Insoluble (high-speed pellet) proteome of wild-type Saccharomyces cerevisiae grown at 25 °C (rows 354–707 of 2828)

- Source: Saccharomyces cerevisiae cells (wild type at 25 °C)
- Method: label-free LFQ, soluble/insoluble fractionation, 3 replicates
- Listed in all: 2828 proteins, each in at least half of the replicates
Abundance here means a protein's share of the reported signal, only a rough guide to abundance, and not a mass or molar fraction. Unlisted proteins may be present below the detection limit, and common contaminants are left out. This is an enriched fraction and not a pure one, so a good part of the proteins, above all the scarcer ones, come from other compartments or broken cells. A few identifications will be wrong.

Rank,Symbol,Protein id,Protein name,Share (%)
354,SBP1,P10080,Single-stranded nucleic acid-binding protein,0.034
355,KGD1,P20967,"2-oxoglutarate dehydrogenase, mitochondrial",0.034
356,DIP2,Q12220,U3 small nucleolar RNA-associated protein 12,0.034
357,WTM1,Q12363,Transcriptional modulator WTM1,0.034
358,RIP1,P08067,"Cytochrome b-c1 complex subunit Rieske, mitochondrial",0.034
359,COX4,P04037,"Cytochrome c oxidase subunit 4, mitochondrial",0.034
360,UGP1,P32861,UTP--glucose-1-phosphate uridylyltransferase,0.034
361,SUB2,Q07478,ATP-dependent RNA helicase SUB2,0.034
362,SRO9,P25567,RNA-binding protein SRO9,0.034
363,CYC1,P00044,Cytochrome c isoform 1,0.033
364,MAP1,Q01662,Methionine aminopeptidase 1,0.033
365,NAP1,P25293,Nucleosome assembly protein,0.033
366,COP1,P53622,Coatomer subunit alpha,0.033
367,ASN1,P49089,Asparagine synthetase [glutamine-hydrolyzing] 1,0.033
368,ADE6,P38972,Phosphoribosylformylglycinamidine synthase,0.033
369,BRX1,Q08235,Ribosome biogenesis protein BRX1,0.033
370,PDR12,Q02785,ATP-dependent permease PDR12,0.033
371,NOC2,P39744,Nucleolar complex protein 2,0.033
372,VPS1,P21576,Vacuolar protein sorting-associated protein 1,0.033
373,SUI2,P20459,Eukaryotic translation initiation factor 2 subunit alpha,0.033
374,SAC6,P32599,Fimbrin,0.033
375,CPR1,P14832,Peptidyl-prolyl cis-trans isomerase,0.032
376,ARC1,P46672,tRNA-aminoacylation cofactor ARC1,0.032
377,SEY1,Q99287,Protein SEY1,0.032
378,LYS21,Q12122,"Homocitrate synthase, mitochondrial",0.032
379,RRP12,Q12754,Ribosomal RNA-processing protein 12,0.032
380,NOP12,Q08208,Nucleolar protein 12,0.032
381,YGR054W,P53235,Eukaryotic translation initiation factor 2A,0.032
382,AAT2,P23542,"Aspartate aminotransferase, cytoplasmic",0.032
383,TRP5,P00931,Tryptophan synthase,0.031
384,NOG2,P53742,Nucleolar GTP-binding protein 2,0.031
385,ARO8,P53090,Aromatic/aminoadipate aminotransferase 1,0.031
386,HCR1,Q05775,Eukaryotic translation initiation factor 3 subunit J,0.031
387,PMT1,P33775,Dolichyl-phosphate-mannose--protein mannosyltransferase 1,0.031
388,SEC24,P40482,Protein transport protein SEC24,0.03
389,PDR5,P33302,Pleiotropic ABC efflux transporter of multiple drugs,0.03
390,PRP43,P53131,Pre-mRNA-splicing factor ATP-dependent RNA helicase PRP43,0.03
391,YHM2,Q04013,Citrate/oxoglutarate carrier protein,0.03
392,SEC26,P41810,Coatomer subunit beta,0.03
393,PWP1,P21304,Periodic tryptophan protein 1,0.03
394,VMA5,P31412,V-type proton ATPase subunit C,0.03
395,CYB5,P40312,Cytochrome b5,0.03
396,PMT2,P31382,Dolichyl-phosphate-mannose--protein mannosyltransferase 2,0.03
397,RRB1,Q04225,Ribosome assembly protein RRB1,0.03
398,RPL42B/RPL42A,P0CX28,Large ribosomal subunit protein eL42B,0.03
399,STE24,P47154,CAAX prenyl protease 1,0.029
400,NOP7,P53261,Pescadillo homolog,0.029
401,TOM20,P35180,Mitochondrial import receptor subunit TOM20,0.029
402,VAC8,P39968,Vacuolar protein 8,0.029
403,OAC1,P32332,Mitochondrial oxaloacetate transport protein,0.029
404,SUI1,P32911,Eukaryotic translation initiation factor eIF-1,0.029
405,YMR226C,Q05016,NADP-dependent 3-hydroxy acid dehydrogenase,0.029
406,PEP1,P32319,Vacuolar protein sorting/targeting protein VPS10,0.029
407,LCB1,P25045,Serine palmitoyltransferase 1,0.028
408,ARO1,P08566,Pentafunctional AROM polypeptide,0.028
409,COX2,P00410,Cytochrome c oxidase subunit 2,0.028
410,MNN5,P46982,"Alpha-1,2-mannosyltransferase MNN5",0.028
411,IDP1,P21954,"Isocitrate dehydrogenase [NADP], mitochondrial",0.028
412,UBA1,P22515,Ubiquitin-activating enzyme E1 1,0.028
413,OYE2,Q03558,NADPH dehydrogenase 2,0.027
414,TCB2,P48231,Tricalbin-2,0.027
415,CCT5,P40413,T-complex protein 1 subunit epsilon,0.027
416,ERG7,P38604,Lanosterol synthase ERG7,0.027
417,NCL1,P38205,Multisite-specific tRNA:(cytosine-C(5))-methyltransferase,0.027
418,SEC13,Q04491,Protein transport protein SEC13,0.027
419,CPR6,P53691,Peptidyl-prolyl cis-trans isomerase CPR6,0.027
420,HMO1,Q03973,High mobility group protein 1,0.027
421,SDH1,Q00711,"Succinate dehydrogenase [ubiquinone] flavoprotein subunit, mitochondrial",0.027
422,HTS1,P07263,"Histidine--tRNA ligase, mitochondrial",0.027
423,IST2,P38250,Increased sodium tolerance protein 2,0.027
424,SEC31,P38968,Protein transport protein SEC31,0.026
425,TY1B-MR1,Q04214,Transposon Ty1-MR1 Gag-Pol polyprotein,0.026
426,CCT6,P39079,T-complex protein 1 subunit zeta,0.026
427,PLB1,P39105,Lysophospholipase 1,0.026
428,YOR1,P53049,Oligomycin resistance ATP-dependent permease YOR1,0.026
429,SHM1,P37292,"Serine hydroxymethyltransferase, mitochondrial",0.026
430,MAK21,Q12176,Ribosome biogenesis protein MAK21,0.026
431,PEP4,P07267,Saccharopepsin,0.026
432,GAR1,P28007,H/ACA ribonucleoprotein complex subunit GAR1,0.026
433,SSO2,P39926,Protein SSO2,0.026
434,RPN1,P38764,26S proteasome regulatory subunit RPN1,0.026
435,PYC2,P32327,Pyruvate carboxylase 2,0.026
436,YCF1,P39109,Metal resistance protein YCF1,0.026
437,MSC7,P38694,Putative aldehyde dehydrogenase-like protein YHR039C,0.026
438,SSB2,P40150,Ribosome-associated molecular chaperone SSB2,0.026
439,UTP8,P53276,U3 small nucleolar RNA-associated protein 8,0.026
440,DUG1,P43616,Cys-Gly metallodipeptidase DUG1,0.026
441,PUF6,Q04373,Pumilio homology domain family member 6,0.026
442,NOP4,P37838,Nucleolar protein 4,0.026
443,TOM22,P49334,Mitochondrial import receptor subunit TOM22,0.026
444,YCP4,P25349,Flavoprotein-like protein YCP4,0.025
445,CAM1,P29547,Elongation factor 1-gamma 1,0.025
446,RVB1,Q03940,RuvB-like protein 1,0.025
447,CIR2,Q08822,"Probable electron transfer flavoprotein-ubiquinone oxidoreductase, mitochondrial",0.025
448,TUB2,P02557,Tubulin beta chain,0.025
449,SPT16,P32558,FACT complex subunit SPT16,0.025
450,KES1,P35844,Oxysterol-binding protein homolog 4,0.025
451,SSH1,P38353,Sec sixty-one protein homolog,0.024
452,SAP190,P36123,SIT4-associating protein SAP190,0.024
453,ELO3,P40319,Fatty acid elongase 3,0.024
454,CDC12,P32468,Cell division control protein 12,0.024
455,PMT4,P46971,Dolichyl-phosphate-mannose--protein mannosyltransferase 4,0.024
456,MDM38,Q08179,Mitochondrial distribution and morphology protein 38,0.024
457,MCM3,P24279,DNA replication licensing factor MCM3,0.024
458,TUB1,P09733,Tubulin alpha-1 chain,0.024
459,PHB1,P40961,Prohibitin-1,0.024
460,SEC14,P24280,SEC14 cytosolic factor,0.024
461,YPT1,P01123,GTP-binding protein YPT1,0.024
462,NIC96,P34077,Nucleoporin NIC96,0.024
463,COX6,P00427,"Cytochrome c oxidase subunit 6, mitochondrial",0.024
464,SAM1,P10659,S-adenosylmethionine synthase 1,0.024
465,TCB1,Q12466,Tricalbin-1,0.024
466,SPT6,P23615,Transcription elongation factor SPT6,0.023
467,VTC2,P43585,Vacuolar transporter chaperone complex subunit 2,0.023
468,PMR1,P13586,Calcium-transporting ATPase 1,0.023
469,HXK1,P04806,Hexokinase-1,0.023
470,FRE1,P32791,Ferric/cupric reductase transmembrane component 1,0.023
471,DPL1,Q05567,Sphingosine-1-phosphate lyase,0.023
472,LEU4,P06208,2-isopropylmalate synthase,0.023
473,APE2,P32454,"Aminopeptidase 2, mitochondrial",0.023
474,PGA3,Q12746,Plasma membrane-associated coenzyme Q6 reductase PGA3,0.023
475,GPD1,Q00055,Glycerol-3-phosphate dehydrogenase [NAD(+)] 1,0.023
476,YME1,P32795,Mitochondrial inner membrane i-AAA protease supercomplex subunit YME1,0.023
477,LPD1,P09624,"Dihydrolipoyl dehydrogenase, mitochondrial",0.023
478,RNR4,P49723,Ribonucleoside-diphosphate reductase small chain 2,0.023
479,NDI1,P32340,"Rotenone-insensitive NADH-ubiquinone oxidoreductase, mitochondrial",0.023
480,DLD3,P39976,D-2-hydroxyglutarate--pyruvate transhydrogenase DLD3,0.023
481,AAP1,P37898,Alanine/arginine aminopeptidase,0.023
482,MDH1,P17505,"Malate dehydrogenase, mitochondrial",0.023
483,NAM7,P30771,ATP-dependent helicase NAM7,0.022
484,WRS1,Q12109,"Tryptophan--tRNA ligase, cytoplasmic",0.022
485,EMP47,P43555,Protein EMP47,0.022
486,KTR1,P27810,"Alpha-1,2 mannosyltransferase KTR1",0.022
487,TIF35,Q04067,Eukaryotic translation initiation factor 3 subunit G,0.022
488,SEC61,P32915,Protein transport protein SEC61,0.022
489,GET3,Q12154,ATPase GET3,0.022
490,MAE1,P36013,"NAD-dependent malic enzyme, mitochondrial",0.022
491,IFA38,P38286,Very-long-chain 3-oxoacyl-CoA reductase,0.022
492,RNH70,P53331,RNA exonuclease 1,0.022
493,LSO2,Q3E772,Protein LSO2,0.022
494,SPT5,P27692,Transcription elongation factor SPT5,0.022
495,MCR1,P36060,NADH-cytochrome b5 reductase 2,0.022
496,UTP22,P53254,U3 small nucleolar RNA-associated protein 22,0.022
497,NAT1,P12945,N-terminal acetyltransferase A complex subunit NAT1,0.022
498,SRP68,P38687,Signal recognition particle subunit SRP68,0.022
499,TIM44,Q01852,Mitochondrial import inner membrane translocase subunit TIM44,0.022
500,SCS7,Q03529,Ceramide very long chain fatty acid hydroxylase SCS7,0.021
501,ARO4,P32449,"Phospho-2-dehydro-3-deoxyheptonate aldolase, tyrosine-inhibited",0.021
502,TRR1,P29509,Thioredoxin reductase 1,0.021
503,ILV1,P00927,"Threonine dehydratase, mitochondrial",0.021
504,SCL1,P21243,Proteasome subunit alpha type-1,0.021
505,TIF11,P38912,Eukaryotic translation initiation factor 1A,0.021
506,TCD2,P36101,tRNA threonylcarbamoyladenosine dehydratase 2,0.021
507,GAS3,Q03655,"Probable 1,3-beta-glucanosyltransferase GAS3",0.021
508,KRI1,P42846,Protein KRI1,0.021
509,NMD3,P38861,60S ribosomal export protein NMD3,0.021
510,YRO2,P38079,Protein YRO2,0.021
511,YMR099C,Q03161,Glucose-6-phosphate 1-epimerase,0.021
512,LEU1,P07264,3-isopropylmalate dehydratase,0.021
513,SRP40,P32583,Suppressor protein SRP40,0.021
514,LCB2,P40970,Serine palmitoyltransferase 2,0.021
515,MNN1,P39106,"Alpha-1,3-mannosyltransferase MNN1",0.021
516,RPO21,P04050,DNA-directed RNA polymerase II subunit RPB1,0.02
517,IMD4,P50094,Inosine-5'-monophosphate dehydrogenase 4,0.02
518,MPP10,P47083,U3 small nucleolar RNA-associated protein MPP10,0.02
519,LIA1,P47120,Deoxyhypusine hydroxylase,0.02
520,RPL8A,P17076,Large ribosomal subunit protein eL8A,0.02
521,RAD50,P12753,DNA repair protein RAD50,0.02
522,RPN9,Q04062,26S proteasome regulatory subunit RPN9,0.02
523,YER156C,P40093,MYG1 protein YER156C,0.02
524,APL4,Q12028,AP-1 complex subunit gamma-1,0.02
525,NOP13,P53883,Nucleolar protein 13,0.02
526,YTM1,Q12024,Ribosome biogenesis protein YTM1,0.02
527,GGC1,P38988,Mitochondrial GTP/GDP carrier protein 1,0.02
528,ADO1,P47143,Adenosine kinase,0.02
529,ERG25,P53045,C-4 methylsterol oxidase ERG25,0.02
530,MDN1,Q12019,Midasin,0.02
531,MKT1,P40850,Post-transcriptional regulator MKT1,0.02
532,RNA1,P11745,Ran GTPase-activating protein 1,0.02
533,GDA1,P32621,Guanosine-diphosphatase,0.02
534,RHO3,Q00245,GTP-binding protein RHO3,0.02
535,NUP170,P38181,Nucleoporin NUP170,0.02
536,RNR2,P09938,Ribonucleoside-diphosphate reductase small chain 1,0.02
537,NSP1,P14907,Nucleoporin NSP1,0.02
538,ATP17,Q06405,"ATP synthase subunit f, mitochondrial",0.02
539,URA7,P28274,CTP synthase 1,0.02
540,LYS12,P40495,"Homoisocitrate dehydrogenase, mitochondrial",0.02
541,ERV25,P54837,Endoplasmic reticulum vesicle protein 25,0.02
542,RPL24A,P04449,Large ribosomal subunit protein eL24A,0.019
543,NUC1,P08466,Mitochondrial nuclease,0.019
544,GLN1,P32288,Glutamine synthetase,0.019
545,OST1,P41543,Dolichyl-diphosphooligosaccharide--protein glycosyltransferase subunit 1,0.019
546,GPD2,P41911,"Glycerol-3-phosphate dehydrogenase [NAD(+)] 2, mitochondrial",0.019
547,GIS2,P53849,Zinc finger protein GIS2,0.019
548,RNR1,P21524,Ribonucleoside-diphosphate reductase large chain 1,0.019
549,ADE57,P07244,"Bifunctional purine biosynthetic protein ADE5,7",0.019
550,YCR087C-A,P37263,UPF0743 protein YCR087C-A,0.019
551,KRE6,P32486,Beta-glucan synthesis-associated protein KRE6,0.019
552,AHA1,Q12449,Hsp90 co-chaperone AHA1,0.019
553,YCK2,P23292,Casein kinase I homolog 2,0.019
554,ADH3,P07246,"Alcohol dehydrogenase 3, mitochondrial",0.019
555,YNL247W,P53852,Cysteine--tRNA ligase,0.019
556,NOP8,Q08287,60S ribosome subunit biogenesis protein NOP8,0.019
557,DBP5,P20449,ATP-dependent RNA helicase DBP5,0.019
558,DLD1,P32891,"D-lactate dehydrogenase [cytochrome] 1, mitochondrial",0.019
559,IDH2,P28241,"Isocitrate dehydrogenase [NAD] subunit 2, mitochondrial",0.018
560,APA1,P16550,Protein APA1,0.018
561,PUB1,P32588,Nuclear and cytoplasmic polyadenylated RNA-binding protein PUB1,0.018
562,KRE33,P53914,RNA cytidine acetyltransferase,0.018
563,"ARG5,6",Q01217,"Protein ARG5,6, mitochondrial",0.018
564,DBP9,Q06218,ATP-dependent RNA helicase DBP9,0.018
565,LCB4,Q12246,Sphingoid long chain base kinase 4,0.018
566,BRE1,Q07457,E3 ubiquitin-protein ligase BRE1,0.018
567,COF1,Q03048,Cofilin,0.018
568,KRE2,P27809,Glycolipid 2-alpha-mannosyltransferase,0.018
569,RAS2,P01120,Ras-like protein 2,0.018
570,YPT7,P32939,Ypt/Rab-type GTPase YPT7,0.018
571,RPT3,P33298,26S proteasome regulatory subunit 6B homolog,0.018
572,HCS1,P34243,DNA polymerase alpha-associated DNA helicase A,0.018
573,TDH1,P00360,Glyceraldehyde-3-phosphate dehydrogenase 1,0.018
574,RVB2,Q12464,RuvB-like protein 2,0.018
575,YET3,Q07451,Endoplasmic reticulum transmembrane protein 3,0.018
576,DEF1,P35732,RNA polymerase II degradation factor 1,0.018
577,ERP2,P39704,Protein ERP2,0.018
578,RPT2,P40327,26S proteasome regulatory subunit 4 homolog,0.018
579,LOC1,P43586,60S ribosomal subunit assembly/export protein LOC1,0.018
580,PUP2,P32379,Proteasome subunit alpha type-5,0.017
581,APT1,P49435,Adenine phosphoribosyltransferase 1,0.017
582,RPB2,P08518,DNA-directed RNA polymerase II subunit RPB2,0.017
583,SSD1,P24276,Protein SSD1,0.017
584,HFD1,Q04458,Fatty aldehyde dehydrogenase HFD1,0.017
585,PWP2,P25635,Periodic tryptophan protein 2,0.017
586,NHP2,P32495,H/ACA ribonucleoprotein complex subunit NHP2,0.017
587,TPA1,P40032,"Prolyl 3,4-dihydroxylase TPA1",0.017
588,SYP1,P25623,Suppressor of yeast profilin deletion,0.017
589,DHH1,P39517,ATP-dependent RNA helicase DHH1,0.017
590,UTP13,Q05946,U3 small nucleolar RNA-associated protein 13,0.017
591,RPN7,Q06103,26S proteasome regulatory subunit RPN7,0.017
592,HSP82,P02829,ATP-dependent molecular chaperone HSP82,0.017
593,UTP20,P35194,U3 small nucleolar RNA-associated protein 20,0.017
594,RRP9,Q06506,Ribosomal RNA-processing protein 9,0.017
595,ZWF1,P11412,Glucose-6-phosphate 1-dehydrogenase,0.017
596,TIM23,P32897,Mitochondrial import inner membrane translocase subunit TIM23,0.017
597,YPT52,P36018,GTP-binding protein YPT52,0.017
598,MTR4,P47047,ATP-dependent RNA helicase DOB1,0.016
599,ARP3,P47117,Actin-related protein 3,0.016
600,ENP1,P38333,Essential nuclear protein 1,0.016
601,ASN2,P49090,Asparagine synthetase [glutamine-hydrolyzing] 2,0.016
602,PRS1,P32895,Ribose-phosphate pyrophosphokinase 1,0.016
603,PGA2,P53903,Processing of GAS1 and ALP protein 2,0.016
604,ALG9,P53868,"Alpha-1,2-mannosyltransferase ALG9",0.016
605,PRO3,P32263,Pyrroline-5-carboxylate reductase,0.016
606,FPR3,P38911,Peptidyl-prolyl cis-trans isomerase,0.016
607,ERG26,P53199,"Sterol-4-alpha-carboxylate 3-dehydrogenase ERG26, decarboxylating",0.016
608,UTP9,P38882,U3 small nucleolar RNA-associated protein 9,0.016
609,CDC3,P32457,Cell division control protein 3,0.016
610,CDC10,P25342,Cell division control protein 10,0.016
611,PRE5,P40302,Proteasome subunit alpha type-6,0.016
612,GOS1,P38736,Golgi SNAP receptor complex member 1,0.016
613,URA5,P13298,Orotate phosphoribosyltransferase 1,0.016
614,GNP1,P48813,High-affinity glutamine permease,0.016
615,GPA1,P08539,Guanine nucleotide-binding protein alpha-1 subunit,0.016
616,YPL225W,Q08971,Protein PBDC1 homolog,0.016
617,POL30,P15873,Proliferating cell nuclear antigen,0.016
618,ILV6,P25605,"Acetolactate synthase small subunit, mitochondrial",0.016
619,GCS1,P35197,ADP-ribosylation factor GTPase-activating protein GCS1,0.016
620,APE3,P37302,Aminopeptidase Y,0.016
621,DRS1,P32892,ATP-dependent RNA helicase DRS1,0.016
622,COX5A,P00424,"Cytochrome c oxidase subunit 5A, mitochondrial",0.016
623,RVS161,P25343,Reduced viability upon starvation protein 161,0.016
624,HOM3,P10869,Aspartokinase,0.016
625,HCA4,P20448,ATP-dependent RNA helicase HCA4,0.016
626,PHB2,P50085,Prohibitin-2,0.016
627,MNN11,P46985,"Probable alpha-1,6-mannosyltransferase MNN11",0.015
628,MDH3,P32419,"Malate dehydrogenase, peroxisomal",0.015
629,THR1,P17423,Homoserine kinase,0.015
630,PRS3,P38689,Ribose-phosphate pyrophosphokinase 3,0.015
631,RPN3,P40016,26S proteasome regulatory subunit RPN3,0.015
632,COX15,P40086,Heme A synthase COX15,0.015
633,SLY1,P22213,Protein SLY1,0.015
634,STT3,P39007,Dolichyl-diphosphooligosaccharide--protein glycosyltransferase subunit STT3,0.015
635,MCK1,P21965,Protein kinase MCK1,0.015
636,RSC8,P43609,Chromatin structure-remodeling complex protein RSC8,0.015
637,UTP15,Q04305,U3 small nucleolar RNA-associated protein 15,0.015
638,TRM1,P15565,"tRNA (guanine(26)-N(2))-dimethyltransferase, mitochondrial",0.015
639,PRS5,Q12265,Ribose-phosphate pyrophosphokinase 5,0.015
640,MMF1,P40185,"Protein MMF1, mitochondrial",0.015
641,RPT5,P33297,26S proteasome regulatory subunit 6A,0.015
642,SLC1,P33333,1-acyl-sn-glycerol-3-phosphate acyltransferase,0.015
643,YET1,P35723,Endoplasmic reticulum transmembrane protein 1,0.015
644,SSO1,P32867,Protein SSO1,0.015
645,RLP24,Q07915,Ribosome biogenesis protein RLP24,0.015
646,BAT2,P47176,"Branched-chain-amino-acid aminotransferase, cytosolic",0.015
647,YKT6,P36015,Synaptobrevin homolog YKT6,0.015
648,SPE3,Q12074,Spermidine synthase SPE3,0.015
649,TMA7,Q3E764,Translation machinery-associated protein 7,0.015
650,SRV2,P17555,Adenylyl cyclase-associated protein,0.015
651,MET17,P06106,Homocysteine/cysteine synthase,0.015
652,UTP14,Q04500,U3 small nucleolar RNA-associated protein 14,0.015
653,CRM1,P30822,Exportin-1,0.014
654,SUR7,P54003,Protein SUR7,0.014
655,CMD1,P06787,Calmodulin,0.014
656,BMS1,Q08965,Ribosome biogenesis protein BMS1,0.014
657,YCK1,P23291,Casein kinase I homolog 1,0.014
658,FRE7,Q12333,Ferric/cupric reductase transmembrane component 7,0.014
659,SAS10,Q12136,Something about silencing protein 10,0.014
660,TY2B-C,P25384,Transposon Ty2-C Gag-Pol polyprotein,0.014
661,ADE16,P54113,Bifunctional purine biosynthesis protein ADE16,0.014
662,ATP15,P21306,"ATP synthase subunit epsilon, mitochondrial",0.014
663,RSP5,P39940,E3 ubiquitin-protein ligase RSP5,0.014
664,DST1,P07273,Transcription elongation factor S-II,0.014
665,PBP1,P53297,PAB1-binding protein 1,0.014
666,XRN1,P22147,5'-3' exoribonuclease 1,0.014
667,ERO1,Q03103,Endoplasmic oxidoreductin-1,0.014
668,EMP70,P32802,Transmembrane 9 superfamily member 1,0.014
669,SOD1,P00445,Superoxide dismutase [Cu-Zn],0.014
670,TPS2,P31688,Trehalose-phosphatase,0.014
671,UTP7,P40055,U3 small nucleolar RNA-associated protein 7,0.014
672,CYB2,P00175,L-lactate dehydrogenase (cytochrome),0.014
673,RPN8,Q08723,26S proteasome regulatory subunit RPN8,0.014
674,AHP1,P38013,Peroxiredoxin AHP1,0.014
675,VPS21,P36017,Vacuolar protein sorting-associated protein 21,0.014
676,CTR1,P49573,Copper transport protein CTR1,0.014
677,EMG1,Q06287,Ribosomal RNA small subunit methyltransferase NEP1,0.014
678,RPT6,Q01939,26S proteasome regulatory subunit 8 homolog,0.014
679,RPT1,P33299,26S proteasome regulatory subunit 7 homolog,0.014
680,LSG1,P53145,Large subunit GTPase 1,0.014
681,SRP1,Q02821,Importin subunit alpha,0.014
682,ARG1,P22768,Argininosuccinate synthase,0.014
683,YRB1,P41920,Ran-specific GTPase-activating protein 1,0.014
684,ADE4,P04046,Amidophosphoribosyltransferase,0.013
685,RRP8,P38961,25S rRNA (adenine(645)-N(1))-methyltransferase,0.013
686,ERG3,P32353,Delta(7)-sterol 5(6)-desaturase ERG3,0.013
687,PRE2,P30656,Proteasome subunit beta type-5,0.013
688,CDC42,P19073,Cell division control protein 42,0.013
689,SOF1,P33750,Protein SOF1,0.013
690,TPS1,Q00764,"Alpha,alpha-trehalose-phosphate synthase [UDP-forming] 56 kDa subunit",0.013
691,YDL124W,Q07551,NADPH-dependent alpha-keto amide reductase,0.013
692,ATP20,Q12233,"ATP synthase subunit g, mitochondrial",0.013
693,CDC39,P25655,General negative regulator of transcription subunit 1,0.013
694,FSH1,P38777,Family of serine hydrolases 1,0.013
695,RPP1A,P05318,Large ribosomal subunit protein P1A,0.013
696,RAS1,P01119,Ras-like protein 1,0.013
697,ESC1,Q03661,Silent chromatin protein ESC1,0.013
698,DAK1,P54838,Dihydroxyacetone kinase 1,0.013
699,PSE1,P32337,Importin subunit beta-3,0.013
700,HEH2,Q03281,Inner nuclear membrane protein HEH2,0.013
701,MSS116,P15424,"ATP-dependent RNA helicase MSS116, mitochondrial",0.013
702,TMA22,P47089,Translation machinery-associated protein 22,0.013
703,RSN1,Q03516,Uncharacterized protein RSN1,0.013
704,EIS1,Q05050,Eisosome protein 1,0.013
705,MLC1,P53141,Myosin light chain 1,0.013
706,TSR1,Q07381,Ribosome biogenesis protein TSR1,0.013
707,NUP157,P40064,Nucleoporin NUP157,0.013